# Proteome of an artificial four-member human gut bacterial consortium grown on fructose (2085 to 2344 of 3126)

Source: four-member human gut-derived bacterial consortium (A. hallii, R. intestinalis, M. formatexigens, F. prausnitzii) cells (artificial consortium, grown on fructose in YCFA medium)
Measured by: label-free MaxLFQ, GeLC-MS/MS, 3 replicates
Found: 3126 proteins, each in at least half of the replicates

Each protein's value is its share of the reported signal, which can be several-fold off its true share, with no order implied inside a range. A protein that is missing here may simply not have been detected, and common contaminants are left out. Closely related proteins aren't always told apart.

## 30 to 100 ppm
CS3A02G534100.1; CS4B02G017600.1; EET58522.1 (dinuclear metal center protein, YbgI family) from Marvinbryantia formatexigens; EET59263.1 (Fe-S iron-sulfur cluster assembly protein, NifU family) from Marvinbryantia formatexigens; EET59405.1 (hypothetical protein BRYFOR_08720) from Marvinbryantia formatexigens; EET59790.1 (putative L-ribulose-5-phosphate 4-epimerase) from Marvinbryantia formatexigens; EET60108.1 (ribosomal protein L22) from Marvinbryantia formatexigens; EET60823.1 (hypothetical protein BRYFOR_07286) from Marvinbryantia formatexigens; EET61015.1 (4-phosphoerythronate dehydrogenase) from Marvinbryantia formatexigens; EET61131.1 (putative lysine--tRNA ligase) from Marvinbryantia formatexigens; EET61661.1 (Methyl-viologen-reducing hydrogenase, delta subunit) from Marvinbryantia formatexigens; EET61754.1 (glucosamine-6-phosphate deaminase) from Marvinbryantia formatexigens; EET61917.1 (threonine--tRNA ligase) from Marvinbryantia formatexigens; EET62095.1 (oligoendopeptidase, M3 family) from Marvinbryantia formatexigens; EET62150.1 (hypothetical protein BRYFOR_05814) from Marvinbryantia formatexigens; EET62513.1 (export membrane protein SecD) from Marvinbryantia formatexigens; WP_002569239.1 (hypothetical protein) from Terrabacteria group; WP_005920841.1 (DUF4869 domain-containing protein) from Faecalibacterium prausnitzii; WP_005929062.1 (D-alanyl-D-alanine carboxypeptidase) from Faecalibacterium prausnitzii; WP_005929262.1 (DEAD/DEAH box helicase) from Faecalibacterium prausnitzii; WP_005930182.1 (NADP-dependent isocitrate dehydrogenase) from Faecalibacterium prausnitzii; WP_005930573.1 (deoxyguanosinetriphosphate triphosphohydrolase) from Faecalibacterium prausnitzii; WP_005930583.1 (DUF4300 family protein) from Faecalibacterium prausnitzii; WP_005931054.1 (S-ribosylhomocysteine lyase) from Faecalibacterium prausnitzii; WP_005931529.1 (hypothetical protein) from Faecalibacterium prausnitzii; WP_005931833.1 (Cof-type HAD-IIB family hydrolase) from Faecalibacterium prausnitzii; WP_005932223.1 (ABC transporter permease) from Faecalibacterium prausnitzii.
WP_005932291.1 (diaminopimelate epimerase) from Faecalibacterium prausnitzii; WP_005932585.1 (AAA family ATPase) from Faecalibacterium prausnitzii; WP_005932634.1 (heavy metal translocating P-type ATPase) from Faecalibacterium prausnitzii; WP_005932727.1 (glutamate 5-kinase) from Faecalibacterium prausnitzii; WP_005933102.1 (1,4-alpha-glucan branching protein GlgB) from Faecalibacterium prausnitzii; WP_005933113.1 (topoisomerase IV) from Faecalibacterium prausnitzii; WP_005933144.1 (ABC transporter ATP-binding protein) from Faecalibacterium prausnitzii; WP_005934261.1 (endonuclease MutS2) from Faecalibacterium prausnitzii; WP_005934426.1 (carbohydrate ABC transporter permease) from Faecalibacterium prausnitzii; WP_005934485.1 (CYTH domain-containing protein) from Faecalibacterium prausnitzii; WP_005934492.1 (glutamine synthetase) from Faecalibacterium prausnitzii; WP_005934648.1 (fumarylacetoacetate hydrolase family protein) from Faecalibacterium prausnitzii; WP_005934710.1 (alanyl-tRNA editing protein) from Faecalibacterium prausnitzii; WP_005934848.1 (anaerobic ribonucleoside-triphosphate reductase) from Faecalibacterium prausnitzii; WP_005935263.1 (GNAT family N-acetyltransferase) from Faecalibacterium prausnitzii; WP_005935438.1 (TPM domain-containing protein) from Faecalibacterium prausnitzii; WP_005935658.1 (nitroreductase family protein) from Faecalibacterium prausnitzii; WP_005936462.1 (Fe-S-containing hydro-lyase) from Faecalibacterium prausnitzii; WP_006855133.1 (hypothetical protein) from Roseburia intestinalis; WP_006855269.1 (ATP synthase F1 subunit epsilon) from Roseburia intestinalis; WP_006855572.1 (RNA methyltransferase) from Roseburia intestinalis; WP_006855756.1 (flagellar filament capping protein FliD) from Roseburia intestinalis; WP_006855905.1 (hypothetical protein) from Roseburia intestinalis; WP_006856376.1 (methyl-accepting chemotaxis protein) from Roseburia intestinalis; WP_006856431.1 (type I 3-dehydroquinate dehydratase) from Roseburia intestinalis; WP_006856647.1 (methyltransferase domain-containing protein) from Roseburia intestinalis; WP_006856776.1 (ATP-binding cassette domain-containing protein) from Roseburia intestinalis.
WP_006856953.1 (ABC-F family ATP-binding cassette domain-containing protein) from Roseburia intestinalis; WP_006857408.1 (ATP-dependent sacrificial sulfur transferase LarE) from Roseburia intestinalis; WP_006857446.1 (glucosamine-6-phosphate deaminase) from Roseburia intestinalis; WP_006857645.1 (NAD-dependent DNA ligase LigA) from Roseburia intestinalis; WP_006857657.1 (glycogen synthase GlgA) from Roseburia intestinalis; WP_006857745.1 (two-component sensor histidine kinase) from Roseburia intestinalis; WP_006858461.1 (NimC/NimA family protein) from Roseburia intestinalis; WP_006858597.1 (AAA family ATPase) from Roseburia intestinalis; WP_006858630.1 (tRNA (adenosine(37)-N6)-threonylcarbamoyltransferase complex dimerization subunit type 1 TsaB) from Roseburia intestinalis; WP_006858894.1 (hypothetical protein) from Roseburia intestinalis; WP_006858945.1 (isoprenyl transferase) from Roseburia intestinalis; WP_006859068.1 (DNA gyrase subunit B) from Roseburia intestinalis; WP_006859353.1 (prephenate dehydrogenase) from Roseburia intestinalis; WP_006859670.1 (hypothetical protein) from Roseburia intestinalis; WP_015522202.1 (phosphoketolase family protein) from Roseburia intestinalis; WP_015560062.1 (DUF1015 domain-containing protein) from Roseburia intestinalis; WP_015560458.1 (flagellar biosynthesis protein FlhA); WP_015561231.1 (NAD(+) synthase) from Roseburia intestinalis; WP_021907224.1 (ribosome recycling factor); WP_021907797.1 (translational GTPase TypA); WP_035393597.1 (YigZ family protein) from Faecalibacterium prausnitzii; WP_035394785.1 (sigma-70 family RNA polymerase sigma factor) from Faecalibacterium prausnitzii; WP_044998504.1 (polyphosphate:AMP phosphotransferase) from Roseburia intestinalis; WP_082241336.1 (TM2 domain-containing protein) from Roseburia intestinalis; WP_096239202.1 (GTP-binding protein); WP_096239208.1 (molybdopterin-synthase adenylyltransferase MoeB) from Anaerobutyricum hallii; WP_096239478.1 (2,3-bisphosphoglycerate-independent phosphoglycerate mutase).
WP_096239481.1 (ABC transporter substrate-binding protein) from Anaerobutyricum hallii; WP_096239708.1 (O-acetylhomoserine aminocarboxypropyltransferase/cysteine synthase) from Anaerobutyricum hallii; WP_096241194.1 (pyruvate kinase) from Anaerobutyricum hallii; WP_099357320.1 (D-alanyl-D-alanine carboxypeptidase) from Faecalibacterium prausnitzii; WP_117533470.1 (XRE family transcriptional regulator) from Faecalibacterium prausnitzii.

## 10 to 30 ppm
CS1D02G219000.1; CS2A02G206200.1; CS2B02G487400.1; CS3B02G063100.1.cds1; CS3B02G413700.1; CS3D02G073000.1; CS4A02G098600.2; CS6B02G185400.1; CS7A02G178300.1.cds1; CS7A02G454600.1; EET58554.1 (GTP cyclohydrolase I) from Marvinbryantia formatexigens; EET58556.1 (dihydropteroate synthase) from Marvinbryantia formatexigens; EET58607.1 (ABC transporter, solute-binding protein) from Marvinbryantia formatexigens; EET59143.1 (glycosyl hydrolase family 3 N-terminal domain protein) from Marvinbryantia formatexigens; EET59399.1 (acetolactate synthase, small subunit) from Marvinbryantia formatexigens; EET59508.1 (homoserine dehydrogenase) from Marvinbryantia formatexigens; EET59689.1 (histidine triad domain protein) from Marvinbryantia formatexigens; EET60014.1 (glycine--tRNA ligase) from Marvinbryantia formatexigens; EET60034.1 (DNA-directed RNA polymerase, beta' subunit) from Marvinbryantia formatexigens; EET60125.1 (methionine aminopeptidase, type I) from Marvinbryantia formatexigens; EET60174.1 (UDP-galactopyranose mutase) from Marvinbryantia formatexigens; EET60545.1 (hypothetical protein BRYFOR_07362) from Marvinbryantia formatexigens; EET60643.1 (RNA polymerase sigma factor RpoD) from Marvinbryantia formatexigens; EET60861.1 (aconitase domain protein) from Marvinbryantia formatexigens; EET60953.1 (oxidoreductase, NAD-binding domain protein) from Marvinbryantia formatexigens; EET61011.1 (dihydroxy-acid dehydratase) from Marvinbryantia formatexigens; EET61024.1 (S-ribosylhomocysteinase LuxS) from Marvinbryantia formatexigens.
EET61048.1 (sporulation protein YtfJ) from Marvinbryantia formatexigens; EET61198.1 (branched-chain amino acid ABC transporter, permease protein) from Marvinbryantia formatexigens; EET61574.1 (methylglyoxal synthase) from Marvinbryantia formatexigens; EET61675.1 (CobQ/CobB/MinD/ParA nucleotide binding domain protein) from Marvinbryantia formatexigens; EET61677.1 (CobQ/CobB/MinD/ParA nucleotide binding domain protein) from Marvinbryantia formatexigens; EET61852.1 (adenylosuccinate synthase) from Marvinbryantia formatexigens; EET62059.1 (hypothetical protein BRYFOR_05722) from Marvinbryantia formatexigens; EET62521.1 (hypothetical protein BRYFOR_05556) from Marvinbryantia formatexigens; EET62603.1 (ATP synthase F0, B subunit) from Marvinbryantia formatexigens; EET62836.1 (phosphotransferase enzyme family) from Marvinbryantia formatexigens; EET62888.1 (SH3 domain protein) from Marvinbryantia formatexigens; EET62896.1 (hypothetical protein BRYFOR_05247) from Marvinbryantia formatexigens; WP_002569224.1 (hypothetical protein) from Faecalibacterium prausnitzii; WP_005924829.1 (type II toxin-antitoxin system RelB/DinJ family antitoxin) from Faecalibacterium prausnitzii; WP_005928416.1 (AAA family ATPase) from Faecalibacterium prausnitzii; WP_005929166.1 (tRNA uridine-5-carboxymethylaminomethyl(34) synthesis enzyme MnmG) from Faecalibacterium prausnitzii; WP_005929245.1 (hypothetical protein) from Faecalibacterium prausnitzii; WP_005929682.1 (hypothetical protein) from Faecalibacterium prausnitzii; WP_005930001.1 (hypothetical protein) from Faecalibacterium prausnitzii; WP_005930007.1 (alanine racemase) from Faecalibacterium prausnitzii; WP_005930281.1 (F0F1 ATP synthase subunit A) from Faecalibacterium prausnitzii; WP_005930493.1 (hypothetical protein) from Faecalibacterium prausnitzii; WP_005930520.1 (TIGR00730 family Rossman fold protein) from Faecalibacterium prausnitzii; WP_005930633.1 (SAM-dependent DNA methyltransferase) from Faecalibacterium prausnitzii; WP_005931218.1 (D-alanyl-D-alanine carboxypeptidase) from Faecalibacterium prausnitzii; WP_005931596.1 (recombination protein RecR) from Faecalibacterium prausnitzii; WP_005931943.1 (ECF-type riboflavin transporter substrate-binding protein) from Faecalibacterium prausnitzii.
WP_005932296.1 (acyl carrier protein) from Faecalibacterium prausnitzii; WP_005932373.1 (DUF975 family protein) from Faecalibacterium prausnitzii; WP_005932640.1 (sugar phosphate isomerase/epimerase) from Faecalibacterium prausnitzii; WP_005932843.1 (HAD family phosphatase) from Faecalibacterium prausnitzii; WP_005932857.1 (hypothetical protein) from Faecalibacterium prausnitzii; WP_005932934.1 (hypothetical protein) from Faecalibacterium prausnitzii; WP_005933024.1 (amidohydrolase family protein) from Faecalibacterium prausnitzii; WP_005933432.1 (bifunctional (p)ppGpp synthetase/guanosine-3',5'-bis(diphosphate) 3'-pyrophosphohydrolase) from Faecalibacterium prausnitzii; WP_005933507.1 (cation:proton antiporter) from Faecalibacterium prausnitzii; WP_005934201.1 (DNA repair protein RecN) from Faecalibacterium prausnitzii; WP_005934334.1 (transcriptional repressor NrdR) from Faecalibacterium prausnitzii; WP_005934336.1 (protein translocase subunit SecF) from Faecalibacterium prausnitzii; WP_005934357.1 (DUF2344 domain-containing protein) from Faecalibacterium prausnitzii; WP_005934391.1 (endonuclease III) from Faecalibacterium prausnitzii; WP_005934415.1 (hypothetical protein) from Faecalibacterium prausnitzii; WP_005934432.1 (ROK family protein) from Faecalibacterium prausnitzii; WP_005934582.1 (alpha/beta fold hydrolase) from Faecalibacterium prausnitzii; WP_005934680.1 (hypothetical protein) from Faecalibacterium prausnitzii; WP_005934692.1 (DEAD/DEAH box helicase) from Faecalibacterium prausnitzii; WP_005934925.1 (fibronectin/fibrinogen-binding protein) from Faecalibacterium prausnitzii; WP_005934948.1 (hypothetical protein) from Faecalibacterium prausnitzii; WP_005935407.1 (twin-arginine translocation signal domain-containing protein) from Faecalibacterium prausnitzii; WP_005936443.1 (RrF2 family transcriptional regulator) from Faecalibacterium prausnitzii; WP_005936477.1 (HlyC/CorC family transporter) from Faecalibacterium prausnitzii; WP_005936519.1 (DUF4358 domain-containing protein) from Faecalibacterium prausnitzii; WP_005936530.1 from Faecalibacterium prausnitzii; WP_006855207.1 (PBP1A family penicillin-binding protein) from Roseburia intestinalis.
WP_006855347.1 (patatin family protein) from Roseburia intestinalis; WP_006855385.1 (glycosyl hydrolase family 18) from Roseburia intestinalis; WP_006855522.1 (biosynthetic-type acetolactate synthase large subunit) from Roseburia intestinalis; WP_006855567.1 (type III-A CRISPR-associated protein Csm2); WP_006855609.1 (alpha-galactosidase) from Roseburia intestinalis; WP_006855752.1 (2-C-methyl-D-erythritol 2,4-cyclodiphosphate synthase) from Roseburia intestinalis; WP_006855774.1 (ABC transporter substrate-binding protein) from Roseburia intestinalis; WP_006855807.1 (fibronectin type III domain-containing protein) from Roseburia intestinalis; WP_006855869.1 (hypothetical protein) from Roseburia intestinalis; WP_006855898.1 (ABC transporter ATP-binding protein) from Roseburia intestinalis; WP_006855920.1 (SAM-dependent methyltransferase) from Roseburia intestinalis; WP_006856217.1 (cytidylate kinase-like family protein) from Roseburia intestinalis; WP_006856220.1 (O-acetylhomoserine aminocarboxypropyltransferase/cysteine synthase) from Roseburia intestinalis; WP_006856296.1 (HAMP domain-containing histidine kinase) from Roseburia intestinalis; WP_006856456.1 (hypothetical protein) from Roseburia intestinalis; WP_006856571.1 (tRNA (guanosine(46)-N7)-methyltransferase TrmB) from Roseburia intestinalis; WP_006856673.1 (hypothetical protein) from Roseburia intestinalis; WP_006856933.1 (DUF4364 family protein) from Roseburia intestinalis; WP_006857115.1 (glycerol-3-phosphate responsive antiterminator) from Roseburia intestinalis; WP_006857354.1 (NAD(P)-dependent oxidoreductase) from Roseburia intestinalis; WP_006857453.1 (DUF4163 domain-containing protein) from Roseburia intestinalis; WP_006857828.1 (hypothetical protein) from Roseburia intestinalis; WP_006857865.1 (30S ribosomal protein S19); WP_006857919.1 (aminodeoxychorismate lyase) from Roseburia intestinalis; WP_006857952.1 (phosphoenolpyruvate--protein phosphotransferase) from Roseburia intestinalis; WP_006858022.1 (cytidine deaminase) from Roseburia intestinalis; WP_006858032.1 (4Fe-4S binding protein) from Roseburia intestinalis.
WP_006858058.1 (tRNA pseudouridine(55) synthase TruB) from Roseburia intestinalis; WP_006858559.1 (hypothetical protein) from Roseburia intestinalis; WP_006858624.1 (hypothetical protein) from Roseburia intestinalis; WP_006858625.1 (RidA family protein) from Roseburia intestinalis; WP_006858787.1 (ferrous iron transport protein B) from Roseburia intestinalis; WP_006858830.1 (ABC transporter ATP-binding protein) from Roseburia intestinalis; WP_006858896.1 (2-isopropylmalate synthase) from Roseburia intestinalis; WP_006859040.1 (adenosine deaminase) from Roseburia intestinalis; WP_006859268.1 (hypothetical protein); WP_006859347.1 (GntR family transcriptional regulator) from Roseburia intestinalis; WP_006859443.1 (ankyrin repeat domain-containing protein) from Roseburia intestinalis; WP_006859574.1 (hypothetical protein); WP_006859632.1 (transcription elongation factor GreA) from Roseburia intestinalis; WP_015520639.1 (septum site-determining protein MinC) from Roseburia intestinalis; WP_015520727.1 (ATP phosphoribosyltransferase) from Roseburia intestinalis; WP_015559982.1 (sugar ABC transporter ATP-binding protein); WP_015560179.1 (HPr family phosphocarrier protein); WP_015560421.1 (ferrous iron transport protein A) from Roseburia intestinalis; WP_015561551.1 (DEAD/DEAH box helicase) from Roseburia intestinalis; WP_021906412.1 (RNA polymerase sigma factor RpoD); WP_021906964.1 (ribose 5-phosphate isomerase B); WP_021906989.1 (3-phosphoserine/phosphohydroxythreonine transaminase); WP_021907108.1 (orotate phosphoribosyltransferase); WP_021907115.1 (HPr family phosphocarrier protein); WP_022112291.1 (alpha-mannosidase) from Roseburia intestinalis; WP_022112841.1 (TlyA family RNA methyltransferase) from Roseburia intestinalis; WP_035393210.1 (acetylglutamate kinase) from Faecalibacterium prausnitzii.
WP_035393220.1 (LysR family transcriptional regulator) from Faecalibacterium prausnitzii; WP_035393274.1 (aldo/keto reductase) from Faecalibacterium prausnitzii; WP_035393589.1 (bifunctional hydroxymethylpyrimidine kinase/phosphomethylpyrimidine kinase) from Faecalibacterium prausnitzii; WP_035393624.1 (DUF1835 domain-containing protein) from Faecalibacterium prausnitzii; WP_035393710.1 (tRNA (adenosine(37)-N6)-threonylcarbamoyltransferase complex ATPase subunit type 1 TsaE) from Faecalibacterium prausnitzii; WP_035393866.1 (ABC transporter ATP-binding protein) from Faecalibacterium prausnitzii; WP_035394059.1 (selenide, water dikinase SelD) from Faecalibacterium prausnitzii; WP_035394076.1 (acyl-ACP thioesterase) from Faecalibacterium prausnitzii; WP_035394230.1 (TetR family transcriptional regulator) from Faecalibacterium prausnitzii; WP_035394248.1 (LCP family protein) from Faecalibacterium prausnitzii; WP_035394624.1 (heat-inducible transcription repressor HrcA) from Faecalibacterium prausnitzii; WP_035394851.1 (antibiotic biosynthesis monooxygenase) from Faecalibacterium prausnitzii; WP_044998470.1 (L-lactate dehydrogenase); WP_044998494.1 (type II CRISPR RNA-guided endonuclease Cas9) from Roseburia intestinalis; WP_044998681.1 (ABC transporter substrate-binding protein) from Roseburia intestinalis; WP_044998757.1 (glycoside hydrolase family 31 protein) from Roseburia intestinalis; WP_044998768.1 (glycoside hydrolase family 13 protein) from Roseburia intestinalis; WP_044999027.1 (glycosyltransferase family 2 protein) from Roseburia intestinalis; WP_044999448.1 (phosphomethylpyrimidine synthase ThiC) from Roseburia intestinalis; WP_044999475.1 (Uma2 family endonuclease) from Roseburia intestinalis; WP_050762812.1 (dihydropteroate synthase) from Faecalibacterium prausnitzii; WP_055194360.1 (ribonuclease R) from Roseburia intestinalis; WP_082210765.1 (N4-gp56 family major capsid protein) from Faecalibacterium prausnitzii; WP_082241371.1 from Roseburia intestinalis; WP_096238997.1 (transcription elongation factor GreA); WP_096239596.1 (alanine--tRNA ligase) from Anaerobutyricum hallii; WP_096239601.1 (dihydroxyacetone kinase subunit DhaK) from Anaerobutyricum hallii.
WP_096239677.1 (transporter substrate-binding domain-containing protein) from Anaerobutyricum hallii; WP_096240334.1 (ATP-dependent chaperone ClpB); WP_096240734.1 (phosphoribosylformylglycinamidine cyclo-ligase) from Anaerobutyricum hallii; WP_096241603.1 (preprotein translocase subunit YajC); WP_097770960.1 (ATP synthase F1 subunit epsilon) from Faecalibacterium prausnitzii; WP_097771954.1 (RNase adapter RapZ) from Faecalibacterium prausnitzii; WP_099357186.1 (lipase) from Faecalibacterium prausnitzii; WP_099357202.1 (hydratase) from Faecalibacterium prausnitzii; WP_118597041.1 (flagellar biosynthesis protein) from Roseburia intestinalis; WP_134523328.1 (proline--tRNA ligase) from Roseburia intestinalis; WP_163397092.1 (hypothetical protein) from Faecalibacterium prausnitzii; WP_163397094.1 (ABC transporter ATP-binding protein) from Faecalibacterium prausnitzii.